UTP--glucose-1-phosphate uridylyltransferase (LOC100382295) in Zea mays

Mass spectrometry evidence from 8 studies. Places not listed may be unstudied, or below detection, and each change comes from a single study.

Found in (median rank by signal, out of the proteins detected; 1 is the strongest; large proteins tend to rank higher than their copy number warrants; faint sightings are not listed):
- root (Zea mays with Herbaspirillum seropedicae)	rank 650 of 1000 (1 study)
- root	rank 870 of 1600 (4 studies, 400 to 1800)
- embryo	rank 920 of 1700 (1 study)
- callus	rank 860 of 1400 (1 study)
- leaf	rank 970 of 1500 (2 studies, 760 to 1200)

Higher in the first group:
- mature embryo vs immature embryo — mature zygotic embryos of maize Tuxpeño VS-535 vs immature zygotic embryos of maize Tuxpeño VS-535 — 1.9x (n=3)
- PEG osmotic stress vs control in sensitive line — roots of popcorn maize seedlings of the osmotic-sensitive inbred line 1877-3 — 2.2x (n=3)

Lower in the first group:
- callus induced from mature embryo (one month) vs mature embryo — callus induced in culture from mature zygotic embryos of maize Tuxpeño VS-535 vs mature zygotic embryos of maize Tuxpeño VS-535 — 2.3x (n=3)